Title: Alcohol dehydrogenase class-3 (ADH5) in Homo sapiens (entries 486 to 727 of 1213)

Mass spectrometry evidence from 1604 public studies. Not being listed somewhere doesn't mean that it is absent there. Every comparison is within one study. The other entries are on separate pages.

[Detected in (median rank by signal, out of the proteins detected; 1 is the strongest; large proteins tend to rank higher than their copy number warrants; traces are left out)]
• gastric cancer cell lines — rank 830 of 7500 (1 study)
• THP-1 cells (Homo sapiens with Semliki Forest virus) — rank 670 of 4900 (1 study)
• muscle-tendon tissue — rank 520 of 3000 (1 study)
• A549 cells (Homo sapiens with Simian adenovirus Y25 with Severe acute respiratory syndrome coronavirus 2) — rank 770 of 6400 (1 study)
• blood platelets — rank 420 of 1900 (3 studies, 240 to 870)
• cervical squamous cell carcinoma cells — rank 760 of 6300 (1 study)
• A2780 cells — rank 750 of 6100 (4 studies, 610 to 1100)
• SeAx cells — rank 570 of 3500 (1 study)
• UM-UC-3 cells — rank 620 of 4100 (2 studies, 330 to 910)
• HCC1937 cells — rank 620 of 4100 (1 study)
• intestine — rank 450 of 2200 (1 study)
• A431 cells — rank 760 of 6200 (4 studies, 310 to 2400)
• OVCAR-8 cells — rank 760 of 6000 (3 studies, 420 to 2000)
• P12-ICHIKAWA cells — rank 560 of 3300 (1 study)
• PeTa cells — rank 590 of 3700 (1 study)
• PNT1A cells — rank 710 of 5300 (1 study)
• QBI-293 cells — rank 820 of 7000 (1 study)
• carotid artery — rank 350 of 1300 (2 studies, 160 to 540)
• dental pulp — rank 290 of 870 (1 study)
• monocyte-derived mature dendritic cells — rank 610 of 3900 (1 study)
• TEX cells — rank 810 of 6800 (1 study)
• WaGa cells (Homo sapiens with Merkel cell polyomavirus) — rank 640 of 4200 (1 study)
• H226 cells — rank 550 of 3100 (1 study)
• glomerulus — rank 400 of 1600 (6 studies, 300 to 1200)
• MCF7 cells — rank 640 of 4200 (36 studies, middle half 550 to 880)
• embryoid bodies — rank 840 of 7200 (1 study)
• pancreatic islets — rank 680 of 4700 (3 studies, 170 to 820)
• HEK293T cells — rank 720 of 5400 (44 studies, middle half 500 to 920)
• HL-60 cells — rank 670 of 4600 (6 studies, 440 to 900)
• sural nerve — rank 300 of 920 (1 study)
• SIG-M5 cells — rank 760 of 5800 (1 study)
• Huh-7 Lunet cells — rank 520 of 2700 (1 study)
• CFPAC-1 cells — rank 460 of 2200 (2 studies, 460 to 470)
• middle temporal gyrus — rank 570 of 3200 (1 study)
• proximal colon — rank 390 of 1600 (1 study)
• proximal tubular epithelial cells — rank 800 of 6400 (1 study)
• SW1463 cells — rank 930 of 8600 (1 study)
• meninges — rank 530 of 2800 (2 studies, 280 to 770)
• skin-derived mast cells — rank 640 of 4100 (1 study)
• HaCaT cells — rank 700 of 4900 (6 studies, 450 to 810)
• LP-1 cells — rank 900 of 8100 (1 study)
• organotypic epidermis — rank 820 of 6700 (1 study)
• OCI-AML3 cells — rank 660 of 4300 (3 studies, 630 to 680)
• SW48 cells — rank 580 of 3400 (1 study)
• HGEK-16 gingival keratinocytes (Homo sapiens with Aggregatibacter actinomycetemcomitans) — rank 580 of 3300 (1 study)
• iPS cells — rank 580 of 3400 (5 studies, 230 to 740)
• IGROV1 cells — rank 730 of 5200 (1 study)
• MM6 cells — rank 780 of 5900 (1 study)
• skeletal muscle fibers — rank 500 of 2400 (5 studies, 360 to 890)
• THP-1 cells — rank 700 of 4800 (16 studies, middle half 520 to 800)
• temporal artery — rank 660 of 4200 (1 study)
• THP-1 macrophages — rank 640 of 4000 (10 studies, middle half 610 to 690)
• skeletal muscle organoids — rank 310 of 920 (1 study)
• colon cancer cells — rank 800 of 6100 (1 study)
• RD cells — rank 900 of 7700 (2 studies, 390 to 1400)
• monocyte-derived mature dendritic cells (Homo sapiens with Human alphaherpesvirus 1) — rank 640 of 3900 (1 study)
• GSC456 glioblastoma stem cells — rank 860 of 7000 (1 study)
• OPM-2 cells — rank 920 of 8100 (1 study)
• C1R cells — rank 480 of 2200 (1 study)
• HGEK-16 gingival keratinocytes (Homo sapiens with Aggregatibacter aphrophilus) — rank 590 of 3300 (1 study)
• MOLT-16 cells — rank 590 of 3400 (1 study)
• HGEK-16 gingival keratinocytes (Homo sapiens with Aggregatibacter aphrophilus with Aggregatibacter actinomycetemcomitans) — rank 590 of 3300 (1 study)
• white matter — rank 460 of 2000 (6 studies, 210 to 1000)
• NB4 cells — rank 720 of 4900 (2 studies, 600 to 840)
• low-grade serous ovarian cancer cells — rank 600 of 3400 (1 study)
• coronary artery endothelial cells — rank 640 of 3900 (4 studies, 500 to 990)
• ocular surface — rank 410 of 1600 (1 study)
• dermis — rank 490 of 2300 (3 studies, 310 to 540)
• mesenchymal stem cells — rank 720 of 4800 (4 studies, 310 to 1800)
• foreskin fibroblasts — rank 560 of 3000 (3 studies, 180 to 760)
• perirhinal cortex — rank 720 of 4900 (1 study)
• pancreatic cancer cell lines — rank 610 of 3500 (1 study)
• pancreas — rank 530 of 2600 (7 studies, 180 to 1200)
• follicular fluid — rank 320 of 980 (1 study)
• ventricular zone — rank 530 of 2600 (1 study)
• hippocampus — rank 670 of 4100 (4 studies, 310 to 980)
• naive B cells — rank 600 of 3300 (2 studies, 500 to 700)
• MIA PaCa-2 cells — rank 740 of 5000 (12 studies, middle half 560 to 930)
• substantia nigra — rank 720 of 4800 (3 studies, 460 to 850)
• HCCLM3 cells — rank 800 of 5800 (1 study)
• Calu-3 cells — rank 900 of 7400 (2 studies, 790 to 1000)
• CD8+ T cells — rank 510 of 2400 (4 studies, 420 to 560)
• SK-N-BE(2) cells (Homo sapiens with Human alphaherpesvirus 3) — rank 780 of 5600 (1 study)
• nasal secretions — rank 390 of 1400 (1 study)
• 92-1 cells — rank 570 of 2900 (1 study)
• Huh1 cells — rank 810 of 5900 (2 studies, 510 to 1100)
• BeWo b30 cells — rank 670 of 4000 (1 study)
• prostate cancer cells — rank 900 of 7100 (3 studies, 780 to 910)
• monocyte-derived mature dendritic cells (Homo sapiens with Human alphaherpesvirus 2) — rank 660 of 3900 (1 study)
• KCNR cells — rank 1000 of 8700 (1 study)
• medulla-derived Silk-Ovarioids — rank 260 of 580 (1 study)
• OCI cells — rank 580 of 2900 (1 study)
• SW480 cells — rank 870 of 6500 (9 studies, middle half 670 to 1200)
• urothelial cells (Homo sapiens with BK polyomavirus) — rank 940 of 7500 (1 study)
• stem cell-derived islets — rank 740 of 4700 (1 study)
• circulating osteoprogenitor cells — rank 580 of 2900 (1 study)
• left atrial appendage — rank 510 of 2200 (1 study)
• thyroid gland — rank 690 of 4000 (3 studies, 660 to 770)
• PL-21 cells — rank 830 of 5700 (1 study)
• brain microvascular endothelial cells — rank 760 of 4900 (5 studies, 590 to 920)
• ileum — rank 650 of 3500 (1 study)
• monocytes (Homo sapiens with Zika virus) — rank 580 of 2800 (1 study)
• SCaBER cells — rank 810 of 5400 (1 study)
• OCI-AML2 cells — rank 800 of 5200 (2 studies, 650 to 950)
• epidermal keratinocytes — rank 560 of 2600 (2 studies, 440 to 680)
• SK-BR-3 cells — rank 830 of 5600 (3 studies, 790 to 1600)
• occipital artery — rank 720 of 4200 (1 study)
• HEK293 Flp-In cells — rank 1000 of 8400 (1 study)
• pancreatic cancer cells — rank 880 of 6300 (3 studies, 320 to 1700)
• Flp-In 293 cells — rank 970 of 7700 (1 study)
• sensorimotor cortex — rank 630 of 3200 (1 study)
• skin organoid epidermis — rank 940 of 7100 (1 study)
• ECRF24 cells — rank 650 of 3300 (1 study)
• peritoneum — rank 200 of 320 (1 study)
• UPMM2 cells — rank 620 of 3000 (1 study)
• HEL92.1.7 cells — rank 860 of 5800 (1 study)
• bone marrow plasma cells — rank 800 of 4900 (2 studies, 370 to 1200)
• BxPC-3 cells — rank 660 of 3300 (3 studies, 650 to 1000)
• HPAF-II cells — rank 590 of 2700 (3 studies, 530 to 840)
• NCI-H660 cells — rank 1100 of 9500 (1 study)
• AC16 cells — rank 910 of 6500 (2 studies, 800 to 1000)
• T cells — rank 690 of 3700 (7 studies, 330 to 950)
• hematopoietic stem cells — rank 670 of 3500 (1 study)
• CHME3 cells — rank 700 of 3800 (1 study)
• BT40 cells — rank 780 of 4600 (1 study)
• NCI-H1975 cells — rank 840 of 5500 (2 studies, 730 to 960)
• SNU-475 cells — rank 360 of 1000 (1 study)
• cancer cell lines — rank 960 of 6900 (2 studies, 660 to 1200)
• SK-MEL-28 cells — rank 960 of 7000 (2 studies, 730 to 1200)
• D283 Med cells — rank 1100 of 9600 (1 study)
• alveolar type 2 epithelial cells — rank 590 of 2600 (1 study)
• KURAMOCHI cells — rank 820 of 5100 (1 study)
• KG-1 cells — rank 900 of 6000 (1 study)
• blastocyst — rank 880 of 5800 (1 study)
• HFF-1 cells (Homo sapiens with Monkeypox virus) — rank 640 of 3000 (1 study)
• ascending colon — rank 550 of 2300 (1 study)
• mural thrombus — rank 480 of 1700 (1 study)
• cerebellum — rank 710 of 3700 (5 studies, 260 to 820)
• iPSC-derived skeletal muscle cells — rank 400 of 1200 (1 study)
• HMy2.C1R cells — rank 1000 of 7700 (1 study)
• T47D cells — rank 760 of 4300 (8 studies, middle half 690 to 950)
• Ramos cells — rank 780 of 4500 (5 studies, 570 to 1600)
• distal colon — rank 460 of 1600 (1 study)
• PLB-985 cells — rank 900 of 5900 (1 study)
• differentiated SH-SY5Y cells — rank 420 of 1300 (1 study)
• NALM-6 cells — rank 1100 of 8100 (1 study)
• reticulocytes — rank 400 of 1200 (1 study)
• HFF-1 cells (Homo sapiens with Human betaherpesvirus 5) — rank 840 of 5100 (1 study)
• MDA-MB-231 cells — rank 760 of 4100 (40 studies, middle half 550 to 1100)
• HGEK-16 gingival keratinocytes — rank 660 of 3100 (1 study)
• UPMM3 cells — rank 670 of 3200 (1 study)
• internal thoracic artery endothelial cells — rank 660 of 3000 (1 study)
• COR-L24 cells — rank 1100 of 8500 (1 study)
• fibroblastic foci — rank 540 of 2000 (2 studies, 370 to 700)
• pancreatic tumor epithelium — rank 680 of 3200 (1 study)
• aortic valve — rank 740 of 3800 (1 study)
• skull bone marrow — rank 790 of 4300 (1 study)
• pheochromocytoma cells — rank 730 of 3600 (1 study)
• CHLA-266 cells — rank 630 of 2700 (1 study)
• SK-HEP-1 cells — rank 730 of 3600 (1 study)
• pancreatic ductal adenocarcinoma cells — rank 460 of 1400 (1 study)
• U251 cells — rank 890 of 5400 (3 studies, 540 to 1200)
• NCI-H2030 cells — rank 910 of 5600 (2 studies, 740 to 1100)
• EA.hy926 cells — rank 1100 of 7900 (2 studies, 800 to 1400)
• skeletal muscle — rank 560 of 2100 (17 studies, middle half 470 to 620)
• acute myeloid leukemia cells — rank 800 of 4300 (1 study)
• mitral valve — rank 660 of 3000 (1 study)
• T24 cells — rank 950 of 6100 (2 studies, 700 to 1200)
• triple-negative breast cancer cells — rank 580 of 2300 (1 study)
• SKM-1 cells — rank 940 of 6000 (1 study)
• patient-derived tumoroids — rank 1000 of 6600 (1 study)
• placental villi — rank 700 of 3200 (1 study)
• trophectoderm stem cells — rank 670 of 3000 (1 study)
• cortical plate — rank 620 of 2600 (1 study)
• SNU-423 cells — rank 1000 of 6600 (1 study)
• ME-1 cells — rank 930 of 5800 (1 study)
• placental villi (Homo sapiens with Zika virus) — rank 700 of 3200 (1 study)
• terminal ileum — rank 480 of 1500 (1 study)
• HMC3 cells — rank 1100 of 8100 (2 studies, 300 to 1900)
• high-grade glioma — rank 730 of 3500 (2 studies, 510 to 950)
• thrombus — rank 520 of 1800 (2 studies, 430 to 610)
• cortical neurons — rank 580 of 2200 (1 study)
• pancreatic ductal adenocarcinoma xenograft (Homo sapiens with Mus musculus) — rank 660 of 2800 (1 study)
• SD-1 cells — rank 940 of 5700 (1 study)
• CD4+ CAR-T cells — rank 890 of 5100 (1 study)
• QH cells — rank 740 of 3500 (1 study)
• H1688 cells — rank 580 of 2200 (1 study)
• soleus muscle — rank 860 of 4700 (2 studies, 600 to 1100)
• vertebra bone marrow — rank 920 of 5400 (1 study)
• DLD-1 cells — rank 820 of 4200 (8 studies, middle half 730 to 890)
• epidermis of skin equivalent — rank 760 of 3700 (1 study)
• UPMD2 cells — rank 710 of 3200 (1 study)
• red blood cells — rank 360 of 840 (3 studies, 310 to 550)
• Expi293F cells — rank 730 of 3400 (1 study)
• pleura — rank 940 of 5500 (1 study)
• placenta — rank 500 of 1600 (3 studies, 370 to 930)
• SUIT-2 cells — rank 600 of 2300 (2 studies, 600 to 610)
• H1792 cells — rank 680 of 2900 (1 study)
• trophoblast stem cells — rank 910 of 5200 (2 studies, 520 to 1300)
• hCMEC/D3 cells — rank 940 of 5500 (2 studies, 760 to 1100)
• cartilage — rank 320 of 620 (1 study)
• cortex-derived Silk-Ovarioids — rank 310 of 580 (1 study)
• WM-266-4 cells — rank 630 of 2500 (1 study)
• OMM2.5 cells — rank 740 of 3400 (1 study)
• sweat — rank 390 of 920 (2 studies, 380 to 400)
• prefrontal cortex — rank 520 of 1600 (3 studies, 260 to 670)
• SK-MEL-239 cells — rank 880 of 4700 (1 study)
• AMO-1 cells — rank 810 of 3900 (2 studies, 770 to 850)
• SNU-387 cells — rank 1000 of 6300 (2 studies, 760 to 1300)
• meningioma — rank 520 of 1600 (2 studies, 390 to 650)
• induced hepatocytes — rank 990 of 5900 (1 study)
• HK-2 cells — rank 880 of 4600 (2 studies, 510 to 1300)
• peripheral blood AML blasts — rank 970 of 5500 (1 study)
• SU.86.86 cells — rank 1200 of 7900 (1 study)
• blood neutrophils — rank 770 of 3500 (10 studies, middle half 480 to 1300)
• SW480 and SW620 cells — rank 790 of 3700 (1 study)
• activated CD4+ T cells — rank 770 of 3400 (1 study)
• monocyte-derived macrophages — rank 820 of 3900 (10 studies, middle half 650 to 1100)
• CA1 region of hippocampus — rank 960 of 5300 (1 study)
• vertebra — rank 990 of 5700 (1 study)
• Patu-T cells — rank 690 of 2800 (1 study)
• prostate tumor xenograft — rank 510 of 1500 (1 study)
• granulosa cells — rank 840 of 4000 (4 studies, 360 to 1100)
• iPSC-derived cardioids — rank 900 of 4600 (1 study)
• dermal lymphatic endothelial cells — rank 900 of 4600 (1 study)
• blood — rank 410 of 950 (3 studies, 350 to 750)
• bronchoalveolar lavage fluid — rank 490 of 1400 (4 studies, 340 to 1800)
• iPSC-derived macrophages — rank 900 of 4500 (4 studies, 570 to 1800)
• NCI-H23 cells — rank 990 of 5400 (2 studies, 540 to 1400)
• type 1 skeletal muscle fibers — rank 580 of 1900 (1 study)
• CD8+ CAR-T cells — rank 1100 of 6400 (1 study)
• neutrophils — rank 740 of 3100 (4 studies, 640 to 840)
• umbilical vein endothelial cells — rank 860 of 4100 (6 studies, 300 to 1000)
• adipose-derived stem cells — rank 750 of 3100 (1 study)
• RCC4 cells — rank 1100 of 6300 (1 study)
• sonicate fluid — rank 580 of 1900 (2 studies, 380 to 790)
• H441 cells — rank 1200 of 7600 (3 studies, 720 to 1500)
• bone marrow — rank 840 of 3800 (2 studies, 650 to 1000)
• pelvis — rank 1000 of 5400 (1 study)
• ERα-CALUX cells — rank 940 of 4700 (1 study)
• MKN cells — rank 650 of 2200 (1 study)
• lymphoma cell lines — rank 1300 of 9100 (1 study)